# Mus musculus ADP-ribosylhydrolase ARH1 (Adprh) [P54923] (entries 1 to 189 of 378)

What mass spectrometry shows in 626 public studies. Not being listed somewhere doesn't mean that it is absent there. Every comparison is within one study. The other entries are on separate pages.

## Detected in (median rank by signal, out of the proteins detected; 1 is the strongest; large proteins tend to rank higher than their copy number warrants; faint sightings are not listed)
* germinal vesicle oocytes  rank 340 of 3800 (2 studies, 290 to 380)
* round spermatids  rank 490 of 6100 (2 studies, 490 to 500)
* neocortex  rank 470 of 5100 (1 study)
* late 2-cell embryo  rank 500 of 5200 (2 studies, 490 to 520)
* 2-cell embryo  rank 310 of 1800 (2 studies, 270 to 350)
* MII oocytes  rank 450 of 3800 (4 studies, 260 to 530)
* 1-cell embryo  rank 330 of 2000 (2 studies, 310 to 360)
* late 1-cell embryo  rank 570 of 5200 (2 studies, 540 to 600)
* cortical projection neurons  rank 300 of 1400 (1 study)
* activated splenocytes  rank 560 of 5000 (1 study)
* somites  rank 700 of 7500 (1 study)
* spermatocytes  rank 690 of 7000 (1 study)
* embryo head  rank 710 of 7400 (1 study)
* anterior presomitic mesoderm  rank 750 of 7500 (1 study)
* oocytes and preimplantation embryos  rank 460 of 2600 (1 study)
* posterior presomitic mesoderm  rank 780 of 7400 (1 study)
* retinal progenitor cells  rank 640 of 4700 (1 study)
* lens  rank 520 of 3100 (2 studies, 440 to 600)
* pericytes  rank 670 of 5000 (1 study)
* lung neutrophils  rank 600 of 4000 (2 studies, 510 to 690)
* metaphase II oocytes  rank 390 of 1600 (1 study)
* 4-cell embryo  rank 400 of 1700 (4 studies, 270 to 490)
* spinal cord macrophages  rank 900 of 8400 (1 study)
* C2C12 myoblasts  rank 410 of 1700 (1 study)
* head  rank 760 of 5800 (1 study)
* embryonic cerebral cortex  rank 800 of 6200 (2 studies, 700 to 900)
* 8-cell embryo  rank 450 of 1900 (4 studies, 280 to 600)
* bone marrow neutrophils  rank 670 of 3700 (4 studies, 580 to 1600)
* lens fiber cells  rank 550 of 2300 (1 study)
* morula  rank 580 of 2400 (4 studies, 330 to 680)
* blastocyst  rank 760 of 4200 (5 studies, 530 to 2100)
* spermatogonia  rank 910 of 5900 (2 studies, 730 to 1100)
* spinal cord neural stem cells  rank 870 of 5400 (1 study)
* synovial fluid  rank 530 of 2000 (1 study)
* peritoneal macrophages  rank 1000 of 6800 (1 study)
* skin fibroblasts  rank 940 of 5400 (1 study)
* embryo  rank 940 of 5400 (2 studies, 430 to 1400)
* neural progenitor cells  rank 890 of 4600 (2 studies, 640 to 1100)
* LLC cells  rank 970 of 5500 (1 study)
* testis  rank 950 of 5200 (9 studies, middle half 700 to 980)
* cultured microglia  rank 1100 of 7000 (1 study)
* oocytes  rank 610 of 2000 (7 studies, 330 to 1200)
* activated B cells  rank 1200 of 7800 (2 studies)
* natural killer cells  rank 950 of 4600 (2 studies, 910 to 990)
* neural retina  rank 1100 of 6200 (2 studies, 720 to 1500)
* cytotoxic T cells  rank 1100 of 6600 (5 studies, 1000 to 1600)
* spleen B cells  rank 1100 of 5900 (2 studies, 920 to 1300)
* cortical neurons (Mus musculus with West Nile virus)  rank 1000 of 4800 (1 study)
* gastruloids  rank 1000 of 5000 (1 study)
* tail tendon  rank 700 of 2300 (1 study)
* CD4+ T cells  rank 1200 of 6600 (8 studies, middle half 1100 to 1500)
* cortical astrocytes  rank 1200 of 6500 (1 study)
* full-grown oocytes  rank 830 of 3200 (2 studies, 330 to 1300)
* C2C12 cells  rank 1200 of 6100 (2 studies, 1000 to 1300)
* neuroblastoma tumor  rank 1400 of 8200 (2 studies, 930 to 1800)
* B16 cells  rank 1100 of 5600 (1 study)
* dentate gyrus  rank 1000 of 4700 (1 study)
* thymus  rank 1300 of 7800 (3 studies, 640 to 1600)
* quadriceps muscle  rank 850 of 3100 (3 studies, 540 to 1200)
* preosteoclasts  rank 1100 of 5600 (1 study)
* rectus femoris muscle  rank 800 of 2700 (1 study)
* T cells  rank 1200 of 6100 (3 studies, 840 to 1600)
* spinal cord stem cell cultures  rank 1100 of 4900 (1 study)
* AML cells  rank 1200 of 5600 (1 study)
* ovary  rank 1300 of 6900 (2 studies)
* primary neurons  rank 1500 of 9200 (1 study)
* activated CD4+ T cells  rank 1100 of 4600 (2 studies, 910 to 1200)
* prefrontal cortex  rank 1200 of 5600 (4 studies, 1000 to 2000)
* bone marrow-derived macrophages  rank 1100 of 4300 (12 studies, middle half 990 to 1500)
* bone marrow inflammatory monocytes  rank 1300 of 6700 (1 study)
* inhibitory forebrain neurons  rank 1000 of 3800 (1 study)
* blood progenitor cells  rank 1500 of 8300 (1 study)
* cortical cultures (Mus musculus with Human alphaherpesvirus 1)  rank 1100 of 4100 (1 study)
* lymph node T cells  rank 1400 of 7000 (1 study)
* nucleus pulposus  rank 1100 of 4300 (1 study)
* olfactory bulb  rank 950 of 3200 (2 studies, 610 to 1300)
* marginal zone B cells  rank 1200 of 4900 (1 study)
* splenic marginal zone B cells  rank 1200 of 4900 (1 study)
* cortical neurons  rank 1200 of 5200 (8 studies, middle half 1100 to 1300)
* NSC-34 cells  rank 1400 of 6300 (1 study)
* cultured hippocampal neurons  rank 1100 of 4400 (1 study)
* spleen T cells  rank 1000 of 3300 (1 study)
* Hoxb8-derived macrophages  rank 1200 of 5100 (2 studies, 810 to 1700)
* NCU10K cells  rank 1000 of 3600 (1 study)
* glomeruli  rank 1700 of 9700 (1 study)
* bone marrow pro/pre-B cells  rank 1100 of 4200 (1 study)
* pancreatic epithelial cells  rank 1300 of 5400 (1 study)
* peritoneal exudate cells  rank 1200 of 4700 (1 study)
* Hepa 1-6 cells  rank 1400 of 6100 (2 studies, 1300 to 1500)
* pre-B cells  rank 970 of 3000 (2 studies, 930 to 1000)
* leukemia stem cells  rank 1400 of 6100 (2 studies, 1200 to 1600)
* retina  rank 980 of 3000 (14 studies, middle half 850 to 1200)
* tendon  rank 1100 of 3600 (1 study)
* cerebrospinal fluid  rank 790 of 1900 (3 studies, 650 to 1300)
* forearm bone  rank 1400 of 6400 (1 study)
* spleen  rank 1400 of 6300 (12 studies, middle half 1400 to 1600)
* astrocytes  rank 1500 of 6800 (2 studies, 990 to 2000)
* cortical cultures  rank 1200 of 4200 (1 study)
* CD8+ T cells  rank 1500 of 6600 (13 studies, middle half 1100 to 1500)
* activated T cells  rank 880 of 2300 (1 study)
* nucleus accumbens  rank 1100 of 3600 (2 studies, 1000 to 1200)
* peritoneal mast cells  rank 1300 of 4700 (1 study)
* thalamus  rank 1700 of 8800 (1 study)
* paw skin  rank 1600 of 6900 (2 studies, 1300 to 1800)
* muscle stem cells  rank 1500 of 5900 (2 studies, 1100 to 1800)
* γδT17 cells  rank 1500 of 6100 (1 study)
* GT1-7 cells  rank 1200 of 3700 (1 study)
* triceps brachii muscle  rank 860 of 2000 (1 study)
* hippocampal neurons  rank 1600 of 7300 (2 studies, 1600 to 1700)
* cardiac outflow tract  rank 1500 of 6200 (1 study)
* immortalized macrophages  rank 1400 of 4900 (1 study)
* diaphragm  rank 1500 of 6100 (1 study)
* pelvis  rank 1500 of 6100 (1 study)
* hypothalamus  rank 1400 of 5000 (8 studies, middle half 1000 to 1800)
* muscle  rank 1200 of 3500 (2 studies, 1000 to 1300)
* alveolar macrophages  rank 1200 of 4000 (1 study)
* Th17 cells  rank 1300 of 4600 (2 studies, 700 to 2000)
* microglia  rank 1500 of 5600 (10 studies, middle half 1300 to 1700)
* soleus muscle  rank 1300 of 4500 (6 studies, 950 to 1600)
* kidney glomerulus  rank 1800 of 8800 (1 study)
* B16-F10 cells  rank 1700 of 7400 (1 study)
* C2C12 myotubes  rank 1200 of 3700 (4 studies, 810 to 1900)
* femur  rank 1600 of 6200 (1 study)
* midbrain  rank 1400 of 5100 (1 study)
* fetal liver HSPCs  rank 1200 of 3800 (1 study)
* bone marrow monocytes  rank 1300 of 4100 (1 study)
* cortico-hippocampal neurons  rank 1200 of 3800 (1 study)
* MutuDC cells  rank 1600 of 6400 (1 study)
* lung tumor  rank 1400 of 5000 (2 studies, 1400 to 1500)
* bone marrow  rank 1400 of 4400 (4 studies, 1300 to 1500)
* naive CD4+ T cells  rank 1200 of 3500 (4 studies, 950 to 1500)
* brainstem  rank 1500 of 5000 (2 studies, 1300 to 1600)
* skeletal muscle  rank 1200 of 3600 (13 studies, middle half 1000 to 1400)
* RAW264.7 cells  rank 1500 of 5100 (4 studies, 560 to 1900)
* bEnd.3 cells  rank 1500 of 5300 (2 studies, 1300 to 1800)
* sciatic nerve  rank 1500 of 5500 (6 studies, 1200 to 1800)
* suprachiasmatic nucleus  rank 810 of 1500 (1 study)
* osteoclasts  rank 1200 of 3400 (1 study)
* gonadal white adipocytes  rank 1800 of 7600 (1 study)
* IMG microglial cells  rank 1900 of 7700 (2 studies, 1400 to 2300)
* embryonic fibroblasts  rank 1600 of 5700 (22 studies, middle half 1400 to 1800)
* gastrocnemius muscle  rank 1200 of 3400 (5 studies, 1100 to 1800)
* bone marrow-derived dendritic cells  rank 1100 of 2900 (2 studies, 770 to 1500)
* tenocytes  rank 1700 of 6200 (1 study)
* podocytes  rank 1600 of 5500 (2 studies)
* BV-2 cells  rank 1700 of 6100 (4 studies, 1500 to 2200)
* CGR8 cells  rank 1700 of 6000 (1 study)
* tibialis anterior muscle  rank 1100 of 2500 (2 studies, 890 to 1300)
* heart left ventricle  rank 1500 of 5000 (3 studies, 1300 to 3400)
* bone marrow-derived macrophages (Mus musculus with Mycobacterium avium)  rank 1000 of 2100 (1 study)
* mini-oocytes  rank 1700 of 6000 (1 study)
* calvarial osteoblasts  rank 1500 of 4800 (1 study)
* fibroblasts  rank 1700 of 6400 (2 studies, 1400 to 2100)
* NIH-3T3 cells  rank 1500 of 4900 (5 studies, 900 to 2500)
* B cells  rank 1700 of 6000 (3 studies, 900 to 2100)
* dorsal root ganglion  rank 2000 of 7900 (3 studies, 1500 to 2000)
* embryonic stem cells  rank 1600 of 5000 (25 studies, middle half 1100 to 2000)
* RAW264.7 cells (Mus musculus with Streptococcus suis)  rank 1200 of 2800 (1 study)
* cerebellum  rank 1500 of 4500 (8 studies, middle half 1400 to 1900)
* Neuro-2a cells  rank 1900 of 6900 (3 studies, 1800 to 2000)
* granulosa cells  rank 1300 of 3200 (1 study)
* forepaw  rank 1300 of 3500 (1 study)
* T-cell blasts  rank 1500 of 4100 (1 study)
* cortical thymic epithelial cells  rank 1200 of 2900 (1 study)
* cerebral cortex  rank 1600 of 5000 (13 studies, middle half 1400 to 2300)
* muscle-tendon junction  rank 1400 of 3400 (1 study)
* macrophages  rank 1700 of 5500 (2 studies, 1500 to 1900)
* pluripotent stem cells  rank 2000 of 7000 (1 study)
* hippocampus  rank 1600 of 4400 (36 studies, middle half 1400 to 2000)
* hematopoietic progenitor cells  rank 2000 of 6600 (1 study)
* peripheral nerve  rank 1300 of 2900 (1 study)
* right ventricle  rank 1700 of 4800 (4 studies, 1300 to 2200)
* naive CD8+ T cells  rank 1700 of 4700 (2 studies, 1500 to 1900)
* brain  rank 1800 of 5200 (40 studies, middle half 1400 to 2100)
* liver sinusoidal endothelial cells  rank 2000 of 6500 (1 study)
* spinal cord  rank 1400 of 3300 (5 studies, 900 to 1700)
* skin  rank 1300 of 2700 (3 studies, 1100 to 1800)
* cochlea  rank 960 of 1500 (1 study)
* cortex  rank 1600 of 4200 (3 studies, 1200 to 1600)
* lung  rank 1900 of 6000 (16 studies, middle half 1500 to 2500)
* Hoxb8-derived neutrophils  rank 1600 of 3900 (1 study)
* Ba/F3 cells  rank 1800 of 5300 (2 studies, 1700 to 2000)
* left ventricle  rank 1800 of 4800 (5 studies, 1200 to 2500)
* calvaria  rank 1700 of 4600 (1 study)
* Th2 cells  rank 2200 of 7200 (2 studies, 1700 to 2600)
* reticulocytes  rank 1300 of 2700 (1 study)
* striatum  rank 1900 of 5400 (6 studies, 1500 to 2300)
* immortalized bone marrow-derived macrophages  rank 1700 of 4400 (5 studies, 970 to 2600)
* Hoxb8 progenitor cells  rank 1800 of 4800 (1 study)